== Proteins in a mitochondria-enriched fraction of human SH-SY5Y neuroblastoma cells (1 to 368 of 2950) ==

SH-SY5Y is a human neuroblastoma line that is widely used as a neuronal model. Its mitochondria were enriched by fractionation. The proteins were then separated by one-dimensional gel electrophoresis and digested band by band with trypsin for shotgun mass spectrometry, with the aim of detecting poorly evidenced human proteins.

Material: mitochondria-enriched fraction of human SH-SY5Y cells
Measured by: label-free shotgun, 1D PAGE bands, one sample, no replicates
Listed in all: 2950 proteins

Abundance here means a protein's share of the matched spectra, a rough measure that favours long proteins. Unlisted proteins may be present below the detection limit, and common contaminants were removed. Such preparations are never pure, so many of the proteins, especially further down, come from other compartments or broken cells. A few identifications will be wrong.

gene	description	amount (ppm)	known location
HSPD1	60 kDa heat shock protein, mitochondrial	14000	mitochondrion
LRPPRC	Leucine-rich PPR motif-containing protein, mitochondrial	11000	mitochondrion and nucleus
ATP5F1B	ATP synthase F(1) complex subunit beta, mitochondrial	9700	mitochondrion
HSD17B10	3-hydroxyacyl-CoA dehydrogenase type-2	7600	mitochondrion
ACTB/ACTG1	Actin, cytoplasmic 1	7500	cytoplasm and cytoskeleton
HSPA9	Stress-70 protein, mitochondrial	7300	mitochondrion and nucleus
MDH2	Malate dehydrogenase, mitochondrial	6000	mitochondrion
SLC25A13	Electrogenic aspartate/glutamate antiporter SLC25A13, mitochondrial	5400	mitochondrion
VDAC1	Non-selective voltage-gated ion channel VDAC1	5200	mitochondrion and cell membrane
SLC25A6	ADP/ATP translocase 3	5000	mitochondrion and membrane
HADHA	Trifunctional enzyme subunit alpha, mitochondrial	4600	mitochondrion
HK1	Hexokinase-1	4600	mitochondrion and cytoplasm
VDAC2	Non-selective voltage-gated ion channel VDAC2	4400	mitochondrion and membrane
TUFM	Elongation factor Tu, mitochondrial	4200	mitochondrion
ACAA2	3-ketoacyl-CoA thiolase, mitochondrial	3800	mitochondrion
ALDH2	Aldehyde dehydrogenase, mitochondrial	3800	mitochondrion
GOT2	Aspartate aminotransferase, mitochondrial	3600	mitochondrion and cell membrane
IDH2	Isocitrate dehydrogenase [NADP], mitochondrial	3500	mitochondrion
PRDX3	Thioredoxin-dependent peroxide reductase, mitochondrial	3400	mitochondrion and cytoplasm
HSP90AB1	Heat shock protein HSP 90-beta	3300	cytoplasm and melanosome
GAPDH	Glyceraldehyde-3-phosphate dehydrogenase	3200	cytoplasm and cytosol
VGF	Neurosecretory protein VGF	3200	secreted and cytoplasmic vesicle
IARS2	Isoleucine--tRNA ligase, mitochondrial	3200	mitochondrion
SPTBN1	Spectrin beta chain, non-erythrocytic 1	3100	cytoplasm and cytoskeleton
HADHB	Trifunctional enzyme subunit beta, mitochondrial	3100	mitochondrion and endoplasmic reticulum
PHB2	Prohibitin-2	3000	mitochondrion and cytoplasm
ACAT1	Acetyl-CoA acetyltransferase, mitochondrial	2900	mitochondrion
SSBP1	Single-stranded DNA-binding protein, mitochondrial	2900	mitochondrion
VWA8	von Willebrand factor A domain-containing protein 8	2900	mitochondrion and peroxisome
EEF1A1	Elongation factor 1-alpha 1	2800	cytoplasm and nucleus
CS	Citrate synthase, mitochondrial	2700	mitochondrion
OGDH	2-oxoglutarate dehydrogenase complex component E1	2700	mitochondrion and nucleus
FH	Fumarate hydratase, mitochondrial	2700	mitochondrion and cytoplasm
OPA1	Dynamin-like GTPase OPA1, mitochondrial	2600	mitochondrion
C1QBP	Complement component 1 Q subcomponent-binding protein, mitochondrial	2600	mitochondrion and nucleus
DYNC1H1	Cytoplasmic dynein 1 heavy chain 1	2500	cytoplasm and cytoskeleton
DLD	Dihydrolipoyl dehydrogenase, mitochondrial	2500	mitochondrion and nucleus
PHB1	Prohibitin 1	2500	mitochondrion and nucleus
SDHA	Succinate dehydrogenase [ubiquinone] flavoprotein subunit, mitochondrial	2500	mitochondrion
STOML2	Stomatin-like protein 2, mitochondrial	2400	cell membrane and mitochondrion
DPYSL3	Dihydropyrimidinase-related protein 3	2400	cytoplasm and cell projection
UQCRC1	Cytochrome b-c1 complex subunit 1, mitochondrial	2400	mitochondrion
TRAP1	Heat shock protein 75 kDa, mitochondrial	2400	mitochondrion
OAT	Ornithine aminotransferase, mitochondrial	2400	mitochondrion
ACO2	Aconitate hydratase, mitochondrial	2400	mitochondrion
MAP1B	Microtubule-associated protein 1B	2400	cytoplasm and cytoskeleton
HSPA5	Endoplasmic reticulum chaperone BiP	2300	endoplasmic reticulum and melanosome
CLTC	Clathrin heavy chain 1	2300	cytoplasmic vesicle membrane and membrane
NDUFS1	NADH-ubiquinone oxidoreductase 75 kDa subunit, mitochondrial	2300	mitochondrion
UQCRC2	Cytochrome b-c1 complex subunit 2, mitochondrial	2300	mitochondrion
FLNA	Filamin-A	2300	cytoplasm and cell cortex
HSPA8	Heat shock cognate 71 kDa protein	2300	cytoplasm and melanosome
NNT	NAD(P) transhydrogenase, mitochondrial	2200	mitochondrion
FLNB	Filamin-B	2200	cytoplasm and cell cortex
PC	Pyruvate carboxylase, mitochondrial	2200	mitochondrion
TOMM70	Mitochondrial import receptor subunit TOM70	2200	mitochondrion
LETM1	Mitochondrial proton/calcium exchanger protein	2000	mitochondrion
AIFM1	Apoptosis-inducing factor 1, mitochondrial	2000	mitochondrion and cytoplasm
ECHS1	Enoyl-CoA hydratase, mitochondrial	2000	mitochondrion
DLST	Dihydrolipoyllysine-residue succinyltransferase component of 2-oxoglutarate dehydrogenase complex, mitochondrial	2000	mitochondrion and nucleus
ACADVL	Very long-chain specific acyl-CoA dehydrogenase, mitochondrial	2000	mitochondrion
PKM	Pyruvate kinase PKM	1900	cytoplasm and nucleus
PDHB	Pyruvate dehydrogenase E1 component subunit beta, mitochondrial	1900	mitochondrion
PDHA1	Pyruvate dehydrogenase E1 component subunit alpha, somatic form, mitochondrial	1900	mitochondrion
HSP90B1	Endoplasmin	1900	endoplasmic reticulum and sarcoplasmic reticulum lumen
DSP	Desmoplakin	1800	cell junction and desmosome
ALCAM	CD166 antigen	1800	cell membrane and cell projection
SFXN3	Sideroflexin-3	1800	mitochondrion
DPYSL2	Dihydropyrimidinase-related protein 2	1800	cytoplasm and cytosol
SLC25A3	Solute carrier family 25 member 3	1800	mitochondrion
IQGAP1	Ras GTPase-activating-like protein IQGAP1	1800	cell membrane and nucleus
ATP1A3	Sodium/potassium-transporting ATPase subunit alpha-3	1800	cell membrane
ENO1	Alpha-enolase	1800	cytoplasm and cell membrane
NCAM1	Neural cell adhesion molecule 1	1700	cell membrane and secreted
AARS2	Alanine--tRNA ligase, mitochondrial	1700	mitochondrion
NT5DC2	5'-nucleotidase domain-containing protein 2	1700	cytoplasm
ATP5PO	ATP synthase peripheral stalk subunit OSCP, mitochondrial	1700	mitochondrion
MT-CO2	Cytochrome c oxidase subunit 2	1600	mitochondrion
PMPCB	Mitochondrial-processing peptidase subunit beta	1600	mitochondrion
DAP3	Small ribosomal subunit protein mS29	1600	mitochondrion
ME2	NAD-dependent malic enzyme, mitochondrial	1600	mitochondrion
SFXN1	Sideroflexin-1	1600	mitochondrion
CTNNA1	Catenin alpha-1	1600	cytoplasm and cytoskeleton
MTHFD1L	Monofunctional C1-tetrahydrofolate synthase, mitochondrial	1600	mitochondrion
ANK2	Ankyrin-2	1600	cytoplasm and cytoskeleton
TLN1	Talin-1	1600	cell projection and ruffle membrane
TOMM40	Mitochondrial import receptor subunit TOM40 homolog	1600	mitochondrion
FASN	Fatty acid synthase	1500	cytoplasm and melanosome
PMPCA	Mitochondrial-processing peptidase subunit alpha	1500	mitochondrion
GANAB	Neutral alpha-glucosidase AB	1500	endoplasmic reticulum and Golgi
GPD2	Glycerol-3-phosphate dehydrogenase, mitochondrial	1500	mitochondrion
MCCC2	Methylcrotonoyl-CoA carboxylase beta chain, mitochondrial	1500	mitochondrion
PLEC	Plectin	1500	cytoplasm and cytoskeleton
ECH1	Delta(3,5)-Delta(2,4)-dienoyl-CoA isomerase, mitochondrial	1500	mitochondrion and peroxisome
ACADM	Medium-chain specific acyl-CoA dehydrogenase, mitochondrial	1500	mitochondrion
PNPT1	Polyribonucleotide nucleotidyltransferase 1, mitochondrial	1500	cytoplasm and mitochondrion
LAP3	Cytosol aminopeptidase	1500	cytoplasm
SLC3A2	Amino acid transporter heavy chain SLC3A2	1500	apical cell membrane and cell membrane
ACTN1	Alpha-actinin-1	1500	cytoplasm and cytoskeleton
MARCKS	Myristoylated alanine-rich C-kinase substrate	1400	cell membrane and cytoplasm
DBN1	Drebrin	1400	cytoplasm and cell projection
RHOT2	Mitochondrial Rho GTPase 2	1400	mitochondrion
SHMT2	Serine hydroxymethyltransferase, mitochondrial	1400	mitochondrion and cytoplasm
CTSB	Cathepsin B	1400	lysosome and melanosome
HK2	Hexokinase-2	1400	mitochondrion and cytoplasm
ATAD3A	ATPase family AAA domain-containing protein 3A	1400	mitochondrion
CACNA2D1	Voltage-dependent calcium channel subunit alpha-2/delta-1	1400	membrane and cell membrane
CFL1	Cofilin-1	1400	nucleus and cytoplasm
EEF2	Elongation factor 2	1400	cytoplasm and nucleus
PDIA6	Protein disulfide-isomerase A6	1400	endoplasmic reticulum and cell membrane
HSP90AA1	Heat shock protein HSP 90-alpha	1400	nucleus and cytoplasm
NDUFS2	NADH dehydrogenase [ubiquinone] iron-sulfur protein 2, mitochondrial	1400	mitochondrion
UBA1	Ubiquitin-like modifier-activating enzyme 1	1400	cytoplasm and mitochondrion
DARS2	Aspartate--tRNA ligase, mitochondrial	1400	mitochondrion
TRMT10C	tRNA methyltransferase 10 homolog C	1400	mitochondrion
TOMM22	Mitochondrial import receptor subunit TOM22 homolog	1400	mitochondrion
SND1	Staphylococcal nuclease domain-containing protein 1	1400	cytoplasm and nucleus
HYOU1	Hypoxia up-regulated protein 1	1400	endoplasmic reticulum
ABCB1	ATP-dependent translocase ABCB1	1300	cell membrane and apical cell membrane
SLC25A11	Mitochondrial 2-oxoglutarate/malate carrier protein	1300	mitochondrion
PYCR1	Pyrroline-5-carboxylate reductase 1, mitochondrial	1300	mitochondrion
SLC25A24	Mitochondrial adenyl nucleotide antiporter SLC25A24	1300	mitochondrion
TARS2	Threonine--tRNA ligase, mitochondrial	1300	mitochondrion
GRSF1	G-rich sequence factor 1	1300	mitochondrion and cytoplasm
P4HB	Protein disulfide-isomerase	1300	endoplasmic reticulum and melanosome
DLAT	Dihydrolipoyllysine-residue acetyltransferase component of pyruvate dehydrogenase complex, mitochondrial	1300	mitochondrion
PCK2	Phosphoenolpyruvate carboxykinase [GTP], mitochondrial	1300	mitochondrion
AGK	Acylglycerol kinase, mitochondrial	1300	mitochondrion
AHNAK	Neuroblast differentiation-associated protein AHNAK	1300	nucleus
GLS	Glutaminase kidney isoform, mitochondrial	1300	mitochondrion and cytoplasm
SAMM50	Sorting and assembly machinery component 50 homolog	1300	mitochondrion and cytoplasm
GNAI3	Guanine nucleotide-binding protein G(i) subunit alpha-3	1300	cytoplasm and cell membrane
SCRIB	Protein scribble homolog	1300	cell membrane and cell junction
MRPL12	Large ribosomal subunit protein bL12m	1300	mitochondrion
GLUD1	Glutamate dehydrogenase 1, mitochondrial	1300	mitochondrion and endoplasmic reticulum
GFM1	Elongation factor G, mitochondrial	1200	mitochondrion
TUBB	Tubulin beta chain	1200	cytoplasm and cytoskeleton
YME1L1	ATP-dependent zinc metalloprotease YME1L1	1200	mitochondrion
EPB41	Protein 4.1	1200	cytoplasm and cytoskeleton
NRCAM	Neuronal cell adhesion molecule	1200	cell membrane and cell projection
UQCRFS1	Cytochrome b-c1 complex subunit Rieske, mitochondrial	1200	mitochondrion
CYC1	Cytochrome c1, heme protein, mitochondrial	1200	mitochondrion
CHCHD3	MICOS complex subunit MIC19	1200	mitochondrion and cytoplasm
TBRG4	FAST kinase domain-containing protein 4	1200	mitochondrion
IPO5	Importin-5	1200	cytoplasm and nucleus
CLPX	ATP-dependent clpX-like chaperone, mitochondrial	1200	mitochondrion
LARS2	Leucine--tRNA ligase, mitochondrial	1200	mitochondrion
RPL6	Large ribosomal subunit protein eL6	1200	cytoplasm and cytosol
OXCT1	Succinyl-CoA:3-ketoacid coenzyme A transferase 1, mitochondrial	1200	mitochondrion
ACOT1	Acyl-coenzyme A thioesterase 1	1200	cytoplasm and cytosol
CTSD	Cathepsin D	1200	lysosome and melanosome
GNB1	Guanine nucleotide-binding protein G(I)/G(S)/G(T) subunit beta-1	1200	
DNAJC11	DnaJ homolog subfamily C member 11	1100	mitochondrion
SOD2	Superoxide dismutase [Mn], mitochondrial	1100	mitochondrion
GNAS	Guanine nucleotide-binding protein G(s) subunit alpha isoforms short	1100	cell membrane
TUBB3	Tubulin beta-3 chain	1100	cytoplasm and cytoskeleton
OCIAD1	OCIA domain-containing protein 1	1100	endosome
GCN1	Stalled ribosome sensor GCN1	1100	cytoplasm
POLRMT	DNA-directed RNA polymerase, mitochondrial	1100	mitochondrion
SLC25A5	ADP/ATP translocase 2	1100	mitochondrion and membrane
DBH	Dopamine beta-hydroxylase	1100	cytoplasmic vesicle and secretory vesicle lumen
HSPE1	10 kDa heat shock protein, mitochondrial	1100	mitochondrion
ATP2A2	Sarcoplasmic/endoplasmic reticulum calcium ATPase 2	1100	endoplasmic reticulum and sarcoplasmic reticulum membrane
PRDX5	Peroxiredoxin-5, mitochondrial	1100	mitochondrion and cytoplasm
ATP5PD	ATP synthase peripheral stalk subunit d, mitochondrial	1100	mitochondrion
AFG3L2	Mitochondrial inner membrane m-AAA protease component AFG3L2	1100	mitochondrion
AP2B1	AP-2 complex subunit beta	1100	cell membrane and membrane
ABHD10	Palmitoyl-protein thioesterase ABHD10, mitochondrial	1100	mitochondrion
YWHAE	14-3-3 protein epsilon	1100	nucleus and cytoplasm
JUP	Junction plakoglobin	1100	cell junction and adherens junction
RAB7A	Ras-related protein Rab-7a	1100	cytoplasmic vesicle and phagosome membrane
FLAD1	FAD synthase	1100	mitochondrion and cytoplasm
TFRC	Transferrin receptor protein 1	1100	cell membrane and melanosome
PITRM1	Presequence protease, mitochondrial	1100	mitochondrion
CTNNB1	Catenin beta-1	1100	cytoplasm and nucleus
CPT1A	Carnitine O-palmitoyltransferase 1, liver isoform	1000	mitochondrion
ABAT	4-aminobutyrate aminotransferase, mitochondrial	1000	mitochondrion
MRPL15	Large ribosomal subunit protein uL15m	1000	mitochondrion
PDIA3	Protein disulfide-isomerase A3	1000	endoplasmic reticulum and melanosome
GARS1	Glycine--tRNA ligase	1000	cytoplasm and cell projection
MAVS	Mitochondrial antiviral-signaling protein	1000	mitochondrion and peroxisome
ALDOA	Fructose-bisphosphate aldolase A	1000	cytoplasm and myofibril
RTL1	Retrotransposon-like protein 1	1000	membrane
GPT2	Alanine aminotransferase 2	1000	
GSTP1	Glutathione S-transferase P	1000	cytoplasm and mitochondrion
PGAM5	Serine/threonine-protein phosphatase PGAM5, mitochondrial	1000	mitochondrion
CHCHD2	Coiled-coil-helix-coiled-coil-helix domain-containing protein 2	1000	nucleus and mitochondrion
PPIF	Peptidyl-prolyl cis-trans isomerase F, mitochondrial	1000	mitochondrion
MTCH2	Mitochondrial carrier homolog 2	1000	mitochondrion
VCP	Transitional endoplasmic reticulum ATPase	1000	cytoplasm and cytosol
PPIA	Peptidyl-prolyl cis-trans isomerase A	1000	cytoplasm and secreted
HIBADH	3-hydroxyisobutyrate dehydrogenase, mitochondrial	1000	mitochondrion
ALDH1L2	Mitochondrial 10-formyltetrahydrofolate dehydrogenase	1000	mitochondrion
ATP1A1	Sodium/potassium-transporting ATPase subunit alpha-1	1000	cell membrane and basolateral cell membrane
MRPS9	Small ribosomal subunit protein uS9m	1000	mitochondrion
YWHAQ	14-3-3 protein theta	1000	cytoplasm
ANXA2	Annexin A2	990	secreted and extracellular space
ATP5PB	ATP synthase peripheral stalk subunit b, mitochondrial	990	mitochondrion
BCKDHA	2-oxoisovalerate dehydrogenase subunit alpha, mitochondrial	990	mitochondrion
MYH10	Myosin-10	970	cell projection and lamellipodium
AK2	Adenylate kinase 2, mitochondrial	970	mitochondrion
SARM1	NAD(+) hydrolase SARM1	970	cytoplasm and cell projection
GLDC	Glycine dehydrogenase (decarboxylating), mitochondrial	960	mitochondrion
ALDH7A1	Alpha-aminoadipic semialdehyde dehydrogenase	960	cytoplasm and cytosol
KPNB1	Importin subunit beta-1	960	cytoplasm and nucleus
FLOT1	Flotillin-1	960	cell membrane and endosome
RPN1	Dolichyl-diphosphooligosaccharide--protein glycosyltransferase subunit 1	950	endoplasmic reticulum and melanosome
ACTN4	Alpha-actinin-4	950	nucleus and cytoplasm
ACOT7	Cytosolic acyl coenzyme A thioester hydrolase	950	cytoplasm and cytosol
VIM	Vimentin	950	cytoplasm and cytoskeleton
CKMT1A	Creatine kinase U-type, mitochondrial	950	mitochondrion
APOOL	MICOS complex subunit MIC27	950	mitochondrion
ISOC2	Isochorismatase domain-containing protein 2	930	cytoplasm and nucleus
SDHB	Succinate dehydrogenase [ubiquinone] iron-sulfur subunit, mitochondrial	930	mitochondrion
CANX	Calnexin	930	endoplasmic reticulum and mitochondrion
NIPSNAP1	Protein NipSnap homolog 1	900	mitochondrion
CPT2	Carnitine O-palmitoyltransferase 2, mitochondrial	900	mitochondrion
PDIA4	Protein disulfide-isomerase A4	900	endoplasmic reticulum and melanosome
TPI1	Triosephosphate isomerase	890	cytoplasm
HARS2	Histidine--tRNA ligase, mitochondrial	890	mitochondrion
FLOT2	Flotillin-2	890	cell membrane and membrane
YWHAZ	14-3-3 protein zeta/delta	890	cytoplasm and melanosome
KIDINS220	Kinase D-interacting substrate of 220 kDa	890	membrane and late endosome
TIMM44	Mitochondrial import inner membrane translocase subunit TIM44	890	mitochondrion
NME2	Nucleoside diphosphate kinase B	870	cytoplasm and cell projection
KIF5B	Kinesin-1 heavy chain	870	cytoplasm and cytoskeleton
LDHA	L-lactate dehydrogenase A chain	870	cytoplasm
FSCN1	Fascin	870	cytoplasm and cytosol
GPRIN1	G protein-regulated inducer of neurite outgrowth 1	870	cell membrane and cell projection
GDAP1	Ganglioside-induced differentiation-associated protein 1	860	mitochondrion and cytoplasm
PTK7	Inactive tyrosine-protein kinase 7	860	membrane and cell junction
RPL4	Large ribosomal subunit protein uL4	860	cytoplasm
MRPL37	Large ribosomal subunit protein mL37	860	mitochondrion
GAA	Lysosomal alpha-glucosidase	850	lysosome
ACADSB	Short/branched chain specific acyl-CoA dehydrogenase, mitochondrial	850	mitochondrion
MRPS31	Small ribosomal subunit protein mS31	850	mitochondrion
PTGES2	Prostaglandin E synthase 2	850	Golgi and cytoplasm
HSDL2	Hydroxysteroid dehydrogenase-like protein 2	850	peroxisome and mitochondrion
GDI2	Rab GDP dissociation inhibitor beta	830	cytoplasm and membrane
TDRKH	Tudor and KH domain-containing protein	830	cytoplasm and mitochondrion
MRPS7	Small ribosomal subunit protein uS7m	830	mitochondrion
ARMC10	Armadillo repeat-containing protein 10	830	endoplasmic reticulum and mitochondrion
PTCD3	Small ribosomal subunit protein mS39	830	mitochondrion
KARS1	Lysine--tRNA ligase	830	cytoplasm and cytosol
PYCR2	Pyrroline-5-carboxylate reductase 2	830	cytoplasm and mitochondrion
SEPTIN9	Septin-9	830	cytoplasm and cytoskeleton
TAGLN2	Transgelin-2	830	
TACO1	Translational activator of cytochrome c oxidase 1	820	mitochondrion
AP2A1	AP-2 complex subunit alpha-1	820	cell membrane and membrane
ACAD9	Complex I assembly factor ACAD9, mitochondrial	820	mitochondrion
ATP2B1	Plasma membrane calcium-transporting ATPase 1	820	cell membrane and basolateral cell membrane
CCT7	T-complex protein 1 subunit eta	820	cytoplasm
ATP6V1A	V-type proton ATPase catalytic subunit A	820	cytoplasm and cytosol
PPIB	Peptidyl-prolyl cis-trans isomerase B	820	virion and endoplasmic reticulum
PRDX2	Peroxiredoxin-2	820	cytoplasm
PPA2	Inorganic pyrophosphatase 2, mitochondrial	800	mitochondrion
MRPS22	Small ribosomal subunit protein mS22	800	mitochondrion
HADH	Hydroxyacyl-coenzyme A dehydrogenase, mitochondrial	800	mitochondrion
RAB1A	Ras-related protein Rab-1A	800	Golgi and endoplasmic reticulum
NDUFV1	NADH dehydrogenase [ubiquinone] flavoprotein 1, mitochondrial	800	mitochondrion
ALDH1B1	Aldehyde dehydrogenase X, mitochondrial	800	mitochondrion
MARCKSL1	MARCKS-related protein	800	cytoplasm and cytoskeleton
SARS2	Serine--tRNA ligase, mitochondrial	800	mitochondrion
UBB/UBC/RPS27A/…	Polyubiquitin-B	790	cytoplasm and nucleus
NLRX1	NLR family member X1	790	mitochondrion
IDH3B	Isocitrate dehydrogenase [NAD] subunit beta, mitochondrial	790	mitochondrion
ATP5F1C	ATP synthase F(1) complex subunit gamma, mitochondrial	790	mitochondrion
SCCPDH	Saccharopine dehydrogenase-like oxidoreductase	790	
VAT1	Synaptic vesicle membrane protein VAT-1 homolog	770	cytoplasm and mitochondrion
FDXR	NADPH:adrenodoxin oxidoreductase, mitochondrial	770	mitochondrion
MRPS30	Large ribosomal subunit protein mL65	770	mitochondrion
UGGT1	UDP-glucose:glycoprotein glucosyltransferase 1	770	endoplasmic reticulum
RAC1	Ras-related C3 botulinum toxin substrate 1	770	cell membrane and melanosome
HDHD5	Haloacid dehalogenase-like hydrolase domain-containing 5	770	
ECI2	Enoyl-CoA delta isomerase 2	770	mitochondrion and peroxisome
LRRC59	Leucine-rich repeat-containing protein 59	770	microsome membrane and endoplasmic reticulum
CRYZ	Quinone oxidoreductase	760	cytoplasm
MRPL21	Large ribosomal subunit protein bL21m	760	mitochondrion
TFB2M	Dimethyladenosine transferase 2, mitochondrial	760	mitochondrion
SLC25A10	Mitochondrial dicarboxylate carrier	760	mitochondrion
DECR1	2,4-dienoyl-CoA reductase [(3E)-enoyl-CoA-producing], mitochondrial	760	mitochondrion
IDH3A	Isocitrate dehydrogenase [NAD] subunit alpha, mitochondrial	740	mitochondrion
MRPL39	Large ribosomal subunit protein mL39	740	mitochondrion
ETFB	Electron transfer flavoprotein subunit beta	740	mitochondrion
EXD2	Exonuclease 3'-5' domain-containing protein 2	740	mitochondrion and nucleus
PDPR	Pyruvate dehydrogenase phosphatase regulatory subunit, mitochondrial	740	mitochondrion
MTX1	Metaxin-1	740	membrane and mitochondrion
MCCC1	Methylcrotonoyl-CoA carboxylase subunit alpha, mitochondrial	730	mitochondrion
STXBP1	Syntaxin-binding protein 1	730	cytoplasm and cytosol
NFS1	Cysteine desulfurase	730	mitochondrion and cytoplasm
COX5A	Cytochrome c oxidase subunit 5A, mitochondrial	730	mitochondrion
TLN2	Talin-2	730	cytoplasm and cell junction
MRPL44	Large ribosomal subunit protein mL44	730	mitochondrion
EPB41L5	Band 4.1-like protein 5	730	cytoplasm and cell junction
PTRH2	Peptidyl-tRNA hydrolase 2, mitochondrial	730	mitochondrion
PARK7	Parkinson disease protein 7	730	cell membrane and cytoplasm
RFTN1	Raftlin	730	cell membrane and cytoplasm
NDUFA9	NADH dehydrogenase [ubiquinone] 1 alpha subcomplex subunit 9, mitochondrial	720	mitochondrion
HSD17B4	Peroxisomal multifunctional enzyme type 2	720	peroxisome
RPN2	Dolichyl-diphosphooligosaccharide--protein glycosyltransferase subunit 2	720	endoplasmic reticulum
MTX2	Metaxin-2	720	mitochondrion
ESYT1	Extended synaptotagmin-1	720	endoplasmic reticulum and cell membrane
CKB	Creatine kinase B-type	720	cytoplasm and cytosol
SUCLG1	Succinate--CoA ligase [ADP/GDP-forming] subunit alpha, mitochondrial	700	mitochondrion
HUWE1	E3 ubiquitin-protein ligase HUWE1	700	cytoplasm and nucleus
MRPS27	Small ribosomal subunit protein mS27	700	cytoplasm and mitochondrion
TCP1	T-complex protein 1 subunit alpha	700	cytoplasm and cytosol
PCCA	Propionyl-CoA carboxylase alpha chain, mitochondrial	700	mitochondrion
POLDIP2	Polymerase delta-interacting protein 2	690	mitochondrion and nucleus
SYNPO2	Synaptopodin-2	690	nucleus and cytoplasm
UCHL1	Ubiquitin carboxyl-terminal hydrolase isozyme L1	690	cytoplasm and endoplasmic reticulum
NARS2	Asparaginyl-tRNA synthetase	690	mitochondrion
CCT2	T-complex protein 1 subunit beta	690	cytoplasm
DIABLO	Diablo IAP-binding mitochondrial protein	690	mitochondrion and cytoplasm
HSPA4	Heat shock 70 kDa protein 4	690	cytoplasm
COX4I1	Cytochrome c oxidase subunit 4 isoform 1, mitochondrial	690	mitochondrion
PRORP	Mitochondrial ribonuclease P catalytic subunit	690	mitochondrion
ACSF2	Medium-chain acyl-CoA ligase ACSF2, mitochondrial	690	mitochondrion
ABCB7	Iron-sulfur clusters transporter ABCB7, mitochondrial	690	mitochondrion
CCT6A	T-complex protein 1 subunit zeta	690	cytoplasm
NPEPPS	Puromycin-sensitive aminopeptidase	690	cytoplasm and cytosol
PXDN	Peroxidasin homolog	690	secreted and extracellular space
EZR	Ezrin	690	apical cell membrane and cell projection
LDHB	L-lactate dehydrogenase B chain	690	cytoplasm and mitochondrion
PLD3	5'-3' exonuclease PLD3	690	endoplasmic reticulum and lysosome
MRPL38	Large ribosomal subunit protein mL38	690	mitochondrion
CA1	Carbonic anhydrase 1	690	cytoplasm
FECH	Ferrochelatase, mitochondrial	690	mitochondrion
GPX1	Glutathione peroxidase 1	690	cytoplasm and mitochondrion
CDH2	Cadherin-2	670	cell membrane and sarcolemma
YARS2	Tyrosine--tRNA ligase, mitochondrial	670	mitochondrion
RPS3	Small ribosomal subunit protein uS3	670	cytoplasm and nucleus
YBX1	Y-box-binding protein 1	670	cytoplasm and nucleus
ITGA1	Integrin alpha-1	670	membrane
ETFA	Electron transfer flavoprotein subunit alpha, mitochondrial	670	mitochondrion
L1CAM	Neural cell adhesion molecule L1	670	cell membrane and cell projection
EGFR	Epidermal growth factor receptor	660	cell membrane and endoplasmic reticulum
SUCLG2	Succinate--CoA ligase [GDP-forming] subunit beta, mitochondrial	660	mitochondrion
TIMM23	Mitochondrial import inner membrane translocase subunit Tim23	660	mitochondrion
GSTK1	Glutathione S-transferase kappa 1	660	peroxisome
SEPTIN7	Septin-7	660	cytoplasm and chromosome
ADGRL2	Adhesion G protein-coupled receptor L2	660	postsynaptic cell membrane
AK3	GTP:AMP phosphotransferase AK3, mitochondrial	660	mitochondrion
TSFM	Elongation factor Ts, mitochondrial	660	mitochondrion
GATD3	Glutamine amidotransferase-like class 1 domain-containing protein 3, mitochondrial	660	mitochondrion
ABCC1	Multidrug resistance-associated protein 1	660	cell membrane and basolateral cell membrane
MFN2	Mitofusin-2	660	mitochondrion
CCT8	T-complex protein 1 subunit theta	660	cytoplasm and cytoskeleton
SLC1A5	Neutral amino acid transporter B(0)	640	cell membrane and melanosome
VARS2	Valine--tRNA ligase, mitochondrial	640	mitochondrion
MYO19	Unconventional myosin-XIX	640	mitochondrion and cytoplasm
ELAC2	Zinc phosphodiesterase ELAC protein 2	640	mitochondrion and nucleus
MRPL18	Large ribosomal subunit protein uL18m	640	mitochondrion
PPOX	Protoporphyrinogen oxidase	640	mitochondrion
ARVCF	Splicing regulator ARVCF	640	cell junction and adherens junction
MRPS35	Small ribosomal subunit protein mS35	640	mitochondrion
TJP1	Tight junction protein 1	640	cell membrane and cell junction
MGST3	Glutathione S-transferase 3, mitochondrial	640	mitochondrion
SLC25A22	Mitochondrial glutamate carrier 1	640	mitochondrion
GNB2	Guanine nucleotide-binding protein G(I)/G(S)/G(T) subunit beta-2	640	cytoplasm and perinuclear region
MRPL2	Large ribosomal subunit protein uL2m	630	mitochondrion
MFN1	Mitofusin-1	630	mitochondrion and cytoplasm
TFB1M	Dimethyladenosine transferase 1, mitochondrial	630	mitochondrion
ALDH9A1	4-trimethylaminobutyraldehyde dehydrogenase	630	cytoplasm and cytosol
MRPL1	Large ribosomal subunit protein uL1m	630	mitochondrion
MYH9	Myosin-9	630	cytoplasm and cytoskeleton
HSPH1	Heat shock protein 105 kDa	630	cytoplasm
MARCHF5	E3 ubiquitin-protein ligase MARCHF5	630	mitochondrion and endoplasmic reticulum

Mitochondrial chaperones, respiratory-chain and TCA-cycle enzymes, and the ADP/ATP translocase SLC25A6 and VDAC porins lead the list. Hexokinase-1, which binds VDAC on the outer mitochondrial membrane in neural cells, ranks high. Neuronal proteins such as VGF, MAP1B and DPYSL3 show the cell type behind the preparation.